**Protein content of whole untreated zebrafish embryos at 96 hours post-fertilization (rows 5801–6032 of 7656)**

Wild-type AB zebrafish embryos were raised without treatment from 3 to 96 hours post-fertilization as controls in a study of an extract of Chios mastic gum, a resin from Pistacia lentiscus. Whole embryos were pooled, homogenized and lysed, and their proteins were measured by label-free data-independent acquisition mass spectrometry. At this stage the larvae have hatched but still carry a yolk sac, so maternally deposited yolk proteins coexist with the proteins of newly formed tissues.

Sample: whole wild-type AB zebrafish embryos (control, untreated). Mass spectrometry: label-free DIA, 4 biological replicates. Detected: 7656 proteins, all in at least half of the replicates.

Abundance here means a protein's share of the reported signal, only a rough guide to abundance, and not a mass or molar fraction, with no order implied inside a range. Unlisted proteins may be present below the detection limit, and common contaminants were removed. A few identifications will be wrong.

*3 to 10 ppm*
ATP-binding cassette sub-family A member 3 (abca3b) [A0A8M9Q293]; Aggrecan core protein isoform X1 (acanb) [A0A8M9P6I2]; AarF domain-containing kinase 2 (adck2) [A0A8M9PXA8]; Mannosyltransferase (alg9) [A0A8M3AZY9]; AMP deaminase (ampd3) [Q1LYD7]; Aprataxin (aptx) [P61799]; Rho guanine nucleotide exchange factor 16 isoform X1 (arhgef16) [A0A8M2BEQ4]; Rho guanine nucleotide exchange factor 2 (arhgef1a) [A0A8M9PRC8]; AT-rich interactive domain-containing protein 1B isoform X1 (arid1b) [A0A8M2B773]; Arrestin, beta 1 (arrb1) [C3PTE8]; Calcium-transporting ATPase (atp2b3a) [A0A8M2BEB4]; BTB and CNC homology 1, basic leucine zipper transcription factor 2b (bach2b) [Q5RIW6]; Glioma tumor suppressor candidate region gene 1 protein isoform X1 (bicra) [A0A8M2B5V9]; Bridging integrator 2 isoform X1 (BIN2) [F1QJB5]; Protein bassoon (bsnb) [A0A8M2B2S6]; Ribosome production factor 2 homolog (bxdc1) [Q6P0C5]; Complement component C6 isoform X1 (c6) [A0A8M2B846]; THUMP domain-containing 3 (cb255) [E9QJ61]; Thyroid hormone receptor interactor 11 (cb423) [A0A8M1P007]; Ciliary neurotrophic factor receptor (cb549) [A4JYQ0]; Peter pan homolog (Drosophila) (cb642) [Q7ZVK7]; DnaJ (Hsp40) homolog, subfamily C, member 5aa (cb995) [Q6DGJ0]; Cyclin-Y isoform X1 (ccny) [A0A8M3ANE7]; CD3e molecule, epsilon associated protein (cd3eap) [X1WGE9]; CUB domain containing protein 1b (cdcp1b) [A0A2R8PY98]; Beta-1,4-galactosyltransferase (CH1073-177A15.1) [A0A0R4ICJ7]; creatine kinase (ckba) [A0A8M6Z2B4]; Cardiomyopathy associated 5 like (cmya5l) [B3DJR0]; Nuclear envelope phosphatase-regulatory subunit 1 (cnep1r1) [Q561X0]; CCR4-NOT transcription complex, subunit 3 (cnot3) [Q7ZVL4].
CCR4-NOT transcription complex subunit 9 (cnot9) [Q6NWL4]; Cordon-bleu protein-like 1 isoform X1 (cobll1b) [A0A8M6Z2T6]; Conserved oligomeric Golgi complex subunit 4 (cog4) [Q29RB1]; Atypical kinase COQ8B, mitochondrial (coq8b) [A3QJU3]; Cytochrome c oxidase subunit 5A, mitochondrial (Cox5a2) [A0A0R4IVC8]; Carboxypeptidase D (cpda) [E7F254]; Copine IVa (cpne4a) [A0A0R4IS92]; Integrator complex subunit 11 (cpsf3l) [Q503E1]; Carboxypeptidase Z isoform X1 (cpz) [A0A8M9P814]; Crystallin, beta B1, like 3 (crybb1l3) [A7E2I4]; CXXC-type zinc finger protein 1 (cxxc1) [Q7SZE4]; Cytoglobin-1 (cygb1) [Q8UUR3]; Cytochrome P450, family 2, subfamily V, polypeptide 1 (cyp2v2) [Q66I26]; Dachshund homolog 2 isoform X1 (dacha) [A0A8M3AME8]; Death-associated protein 1 homolog (dap) [Q9I9N1]; DDB1 and CUL4-associated factor 8 (dcaf8) [F1QF18]; DENN domain-containing protein 10 (dennd10) [A8E7G4]; DIRAS family, GTP-binding RAS-like 1 (diras1) [Q803Y2]; Synemin (dmn) [Q1LX72]; Protein dopey-2 (dopey2) [A0A8M6Z8M9]; Extracellular matrix protein 2 (ecm2) [F1R2S9]; Ephrin-B1 (efnb1) [Q90Z33]; Elastase 2 (ela2) [F1Q5I4]; Eps8-like 1a (eps8l1) [A0A8M3B857]; ELKS/Rab6-interacting/CAST family member 1 isoform X1 (erc1b) [A0A8M9Q0Z2]; Ena/VASP-like protein isoform X1 (evla) [A0A8M2B578]; Nuclease EXOG, mitochondrial (exog) [Q502K1]; TAF6-like RNA polymerase II p300/CBP-associated factor-associated factor 65 kDa subunit 6L (fa05b10) [E7FEV1]; methylenetetrahydrofolate reductase (NADPH) (fa92h12) [B0V153]; Protein FAM136A (fam136a) [Q6PBU0].
Family with sequence similarity 193 member B (fam193b) [A0A0R4ICN6]; Protein FAM83H (fam83h) [Q1LVV0]; glycine dehydrogenase (aminomethyl-transferring) (fb23b05) [Q6PFN9]; Sulfotransferase (fb60e03) [Q1L875]; Leucyl-cystinyl aminopeptidase isoform X1 (fb73h12) [A0A2R8QBK0]; EMILIN-1 precursor (fc16f07) [Q0VA81]; Transmembrane protein 209 (fc20f10) [F6P528]; Mitochondrial transcription rescue factor 1 (fc21d12) [B7ZD93]; 1-acyl-sn-glycerol-3-phosphate acyltransferase epsilon (fc35d05) [F1QDN6]; Zinc finger protein 609 isoform X1 (fi39d03) [F1QRV8]; Tyrosine--tRNA ligase (fi41d10) [F1Q4R5]; Coronin (fj83g12) [Q7SX58]; Formin-binding protein 4 (fnbp4) [F1QGN0]; GRB2-associated-binding protein 1 isoform X1 (gab1) [A0A8M6YUV9]; Gga3 protein (gga3) [A4IGH8]; gamma-glutamylcyclotransferase (ggct) [Q7ZVA5]; Lengsin (gluld1) [Q29RF4]; Facilitated glucose transporter 1 (glut1) [Q285P3]; Gnb1l protein (gnb1l) [Q803H5]; GC-rich promoter-binding protein 1-like 1 (gpbp1l1) [A0A0R4IH70]; HEAT repeat-containing protein 6 (heatr6) [A9JRI0]; HECT-type E3 ubiquitin transferase (hecw2b) [A0A8M1RSA0]; Protein HGH1 homolog (hgh1) [Q6DGR4]; Transcobalamin beta b (hm:zeh0098) [A2BFS9]; hydroxymethylbilane synthase (hmbsb) [A0A8M2B3W7]; Atrial natriuretic peptide receptor 3 isoform X1 (im:7138418) [A0A2R8RSJ1]; Transcriptional regulator Kaiso (im:7147506) [A5PLK1]; [histone H3]-trimethyl-L-lysine(4) demethylase (im:7158173) [B0S6L0]; KN motif and ankyrin repeat domain-containing protein 1 isoform X1 (kank1a) [A0A8M1RQY7]; Lysine (K)-specific demethylase 2B isoform X1 (kdm2aa) [A0A8M2B724].
Mitochondrial proton/calcium exchanger protein (letm1) [Q1LY46]; LETM1 domain-containing protein LETM2, mitochondrial (letm2) [F1QSQ8]; Protein lin-9 homolog (lin9) [Q5RHQ8]; Phosphoinositide phospholipase C (LOC100149080) [A0A8M9PC08]; CD59 glycoprotein-like (LOC100329375) [A0A2R8RTX1]; Zinc finger protein 729-like (LOC101882049) [A0A8M9PKD5]; Integrase catalytic domain-containing protein (LOC101883771) [A0A8M2B6R1]; Lysophosphatidylcholine acyltransferase 1-like (LOC101884921) [A0A8M9PNG0]; Uncharacterized protein LOC110438215 (LOC110438215) [A0A8M9PCW9]; Uncharacterized protein isoform X5 (LOC565175) [A0A8M6Z2L0]; AP-1 complex subunit mu-1 (LOC570897) [A9JT98]; BTB/POZ domain-containing protein KCTD12 (lov) [Q804Q4]; Protein LSM12 homolog A (lsm12a) [Q6PBA2]; Protein LSM12 homolog B (lsm12b) [Q6NSN1]; E3 ubiquitin-protein transferase MAEA (maea) [Q7SXR3]; C-Jun-amino-terminal kinase-interacting protein 3 (mapk8ip3) [L7RKJ8]; Germinal-center associated nuclear protein (mcm3ap) [F1Q712]; Mediator of RNA polymerase II transcription subunit 8 (med8) [Q6NYT1]; Major facilitator superfamily domain-containing protein 10 (mfsd10) [Q567H7]; Protein-methionine sulfoxide oxidase mical3a (mical3a) [F1QH17]; Mitochondrial poly(A) polymerase (mtpap) [E7FEW2]; MTSS1-like protein isoform X1 (mtss1lb) [A0A8M6Z7D0]; Metaxin (mtx1a) [A2THY5]; Myosin-binding protein C, slow-type isoform X1 (mybpc1) [A0A8M3AYR3]; Probable N-acetyltransferase 14 (nat14) [Q0P4A4]; Neurocan core protein (ncana) [F1QEZ8]; Nuclear receptor coactivator 6 (ncoa6) [F1R869]; HECT-type E3 ubiquitin transferase (nedd4l) [Q3KRP0]; Neuropilin (nrp1b) [Q6T870]; Nucleoredoxin (nxn) [Q503L9].
Putative monooxygenase p33MONOX (p33monox) [A4QNZ7]; ASIP (pard3ab) [Q7T1R3]; Chromobox protein homolog 2 (pc1) [Q8JIQ9]; Pyridoxal-dependent decarboxylase domain-containing protein 1 (pdxdc1) [Q66HY8]; Astrocytic phosphoprotein PEA-15 (pea15) [E7FEH9]; Peflin (pef1) [Q6DC93]; Protein pelota homolog (pelo) [Q7ZWC4]; Prefoldin subunit 4 (pfdn4) [F1R0Z8]; GPI inositol-deacylase (pgap1) [A0A8M9PSV5]; Pleckstrin homology-like domain family B member 1 isoform X1 (phldb2b) [A0A8M9PXY1]; Phytanoyl-CoA hydroxylase-interacting protein-like (phyhipl) [A4QNW7]; non-specific serine/threonine protein kinase (pik3r4) [A0A8M1QHR9]; Pleckstrin homology domain-containing family F member 2 (plekhf2) [Q7ZUV1]; 26S proteasome non-ATPase regulatory subunit 10 (PSMD10) [Q6TGV5]; Protein prenyltransferase alpha subunit repeat-containing protein 1 (ptar1) [A3KPW7]; protein-tyrosine-phosphatase (ptpn5) [A0A8M3B4B0]; Pyrroline-5-carboxylate reductase (pycr1) [Q6P971]; RAB33A, member RAS oncogene family (rab33a) [Q0P3Y1]; Helicase ARIP4 isoform X1 (rad54l2) [A0A8M2BLB3]; Aldehyde dehydrogenase 1 family member A3 (raldh3) [Q0H2G3]; Ras GTPase-activating protein nGAP isoform X1 (rasal2) [A0A8M2BIR4]; Retinoblastoma-like 2 (p130) (rbl2) [E7FDM3]; Recoverin (rcv1a) [Q4V8S2]; Peripherin 2a (retinal degeneration, slow) (rds2) [Q66HW7]; Roundabout homolog 3 isoform X1 (robo3) [A0A8M2BJU1]; Protein rogdi homolog (rogdi) [Q7ZVT5]; Protein XRP2 (rp2) [F1QC45]; Ribosomal protein S6 kinase (rps6ka4) [A0A8M2BCZ3]; Thymocyte selection-associated high mobility group box (sb:eu868) [A0A2R8Q9T1]; Secretogranin-2b (scg2b) [A0JMK6].
Selenoprotein W (selenow) [Q568W0]; Septin 9b (sept9b) [A0A2R8Q8Y9]; Selenoprotein W, 2a (sepw2a) [Q802F5]; Seizure 6-like protein 2 (sez6l2) [A0A8M9P8A5]; Uncharacterized protein LOC100126138 precursor (si:ch211-12h2.8) [A0A8N7UZ82]; E3 ubiquitin-protein ligase LRSAM1 (si:ch211-208h16.3) [A0A8M1NF66]; Uncharacterized protein si:ch211-210c8.6 (si:ch211-210c8.6) [A0A8M9PFL7]; Apoptosis facilitator Bcl-2-like protein 14 (si:ch211-218c6.8) [A0A8M1PS84]; Lysyl oxidase homolog (si:ch211-238c15.1) [Q2PS19]; SCY1-like protein 2 isoform X1 (si:ch211-244b2.1) [A0A8M3AYU4]; Adipose-secreted signaling protein (si:ch211-74f19.2) [F1RES5]; E3 ubiquitin-protein ligase listerin (si:dkey-175g6.5) [E7F4K2]; Ankle2 protein (si:dkey-215k6.5) [A2CEB2]; Target of EGR1 protein 1 (si:dkey-40i22.3) [B8A5U4]; Solute carrier family 2 member 1b (slc2a1b) [F1R0Q1]; Solute carrier family 7 member 3a (slc7a3) [F1R9X0]; Mothers against decapentaplegic homolog 1 (smad1/smad2/smad5) [Q9I8V2]; Beta-2-syntrophin (sntb2) [E7FDL7]; Sortilin-related receptor (sorl1) [X1WHE3]; Nenf protein (sp2) [Q08CU3]; Paraplegin isoform X1 (spg7) [E7F2S4]; S1 RNA-binding domain-containing protein 1 isoform X1 (srbd1) [A0A8M9QFT1]; Serum response factor a (srf) [A8HAM3]; Syntaxin-binding protein 5 isoform X1 (stxbp5a) [A0A8M3AKV9]; Polycomb protein suz12-A (suz12a) [Q6DC03]; Serine/threonine-protein kinase TAO1 (taok1a) [X1WGA8]; Serine/threonine-protein kinase TAO2 isoform X1 (taok2b) [A0A8M3AY27]; Transcription factor 20 (tcf20) [A0A8M9PTA6]; Complex I assembly factor TIMMDC1, mitochondrial (timmdc1) [Q568N3]; Talin-2 (tln2b) [A0A8M9PZ51].
Thioredoxin-related transmembrane protein 2-A (tmx2a) [A8WG88]; Tuberin isoform X4 (tsc2) [A0A8M9PW15]; Ubiquitin-conjugating enzyme E2 G1 (ube2g2) [Q7ZVK2]; E3 ubiquitin-protein ligase (ubr1) [A0A8M9P0T8]; Chondroitin sulfate proteoglycan 2 isoform X1 (vcana) [A0A8M9PX21]; ubiquitinyl hydrolase 1 (vcpip1) [A0A8M2BJ69]; Vacuole membrane protein 1 (vmp1) [Q6NYY9]; WW domain-binding protein 4 (wbp4) [A0A8M9QGI0]; WD repeat domain-containing protein 83 (wdr83) [Q6DH44]; Tight junction protein 2b (wu:fb62b09) [Q6DHS7]; Beta-ureidopropionase (wu:fb69e03) [Q7T395]; Arachidonate 12-lipoxygenase (wu:fb72a11) [Q7T2A9]; Transmembrane and coiled-coil domain family 3 (wu:fb83h01) [Q5RH38]; Uncharacterized protein wu:fc34e06 isoform X1 (wu:fc34e06) [A0A8M9QAA4]; DNA/RNA-binding protein KIN17 (wu:fc49f10) [Q32LS2]; Interferon regulatory factor (wu:fc74h04) [F1Q8A2]; CDC42 effector protein (Rho GTPase-binding) 5 (wu:fi19g04) [F1R2T1]; CCAAT enhancer-binding protein zeta (wu:fi26d06) [F1R9Z2]; F-box only protein 42 (wu:fj14e08) [Q7T302]; Small ribosomal subunit protein mS40 (wu:fj45h02) [Q566S7]; Serine/threonine-protein kinase TBK1 (wu:fk70c05) [Q0GKD6]; NUMB-like endocytic adaptor protein (z-numb) [A0A286Y8T8]; Zinc finger CCCH domain-containing protein 4 (zc3h4) [E7FGZ9]; TATA element modulatory factor (zgc:100899) [F1REB9]; WD repeat and FYVE domain-containing 1 (zgc:101764) [Q4VBV0]; Copper homeostasis protein cutC homolog (zgc:103406) [Q5XJE1]; Tnni2a.1 protein (zgc:103650) [Q5U3E9]; Complement factor D (adipsin) (zgc:109940) [Q6DBS8]; Integrator complex subunit 2 (zgc:109975) [E9QC62]; Tomoregulin-1 (zgc:110069) [Q4KMI9].
Protein S100 (zgc:110771) [Q5BLG7]; Acbd7 protein (zgc:114176) [Q4V8S5]; Transitional endoplasmic reticulum ATPase (zgc:136908) [Q29RA2]; Golgi apparatus protein 1 (zgc:153569) [Q0P419]; Retinoblastoma 1 (zgc:154147) [A0JMQ4]; Large neutral amino acids transporter small subunit 3 (zgc:158383) [A2RUY1]; Neural Wiskott-Aldrich syndrome protein (zgc:158395) [A2RUY4]; SH2B adapter protein 1 (zgc:158474) [A2RUZ0]; YTH domain-containing family protein (zgc:55441) [Q7ZW05]; Glia-derived nexin precursor (zgc:55929) [Q7ZVL5]; General transcription and DNA repair factor IIH helicase subunit XPD (zgc:56365) [F1Q5E7]; Conserved oligomeric Golgi complex subunit 2 (zgc:56436) [Q7ZUD7]; Beta-catenin 2 (zgc:65770) [Q8JID2]; Beta-mannosidase (zgc:76896) [Q7ZVY7]; Platelet-activating factor acetylhydrolase (zgc:77563) [Q5RHM0]; peptidylprolyl isomerase (zgc:77672) [Q6P3J6]; Cysteine and glycine-rich protein 2 (zgc:77740) [Q6P2T6]; DNAation factor subunit alpha (zgc:92229) [Q6DHM1]; Down syndrome critical region protein 3 (zgc:92243) [Q6DHL2]; Mono-ADP ribosylhydrolase 1 (zgc:92353) [F6PBM1]; Zinc finger protein 423 (znf423) [A1L1R6]; Zona pellucida sperm-binding protein 3 (zpc3) [A7MBZ6].